ykwC (Uncharacterized oxidoreductase YkwC) in Bacillus subtilis

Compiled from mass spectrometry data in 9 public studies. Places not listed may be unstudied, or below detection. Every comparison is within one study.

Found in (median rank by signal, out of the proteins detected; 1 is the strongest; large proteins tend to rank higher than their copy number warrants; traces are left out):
* pellicle biofilm [no. 200 of 2500 (1 study)]
* cultured cells [no. 310 of 1700 (6 studies, 180 to 490)]
* spores and germinating cells [no. 590 of 1500 (1 study)]

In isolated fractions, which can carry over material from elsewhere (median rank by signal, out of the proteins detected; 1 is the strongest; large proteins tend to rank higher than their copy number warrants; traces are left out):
* cultured cells, soluble fraction [no. 170 of 1700 (1 study)]
* cultured cells, cytosol [no. 160 of 1100 (1 study)]

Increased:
* 60 min at 54 °C vs before heat shock, wild type, in Bacillus subtilis cultures grown in LB medium at 37 °C: 2.9× (n=3)
* 20 h vs 8 h of biofilm growth, in pellicle biofilm of Bacillus subtilis NCIB 3610: 2.4× (n=3)
* 32 h vs 8 h of biofilm growth, in pellicle biofilm of Bacillus subtilis NCIB 3610: 2.1× (n=3)

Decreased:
* ymcA deletion vs wild type, late exponential phase, in Bacillus subtilis 168 cells grown in LB: 1.6× (n=4)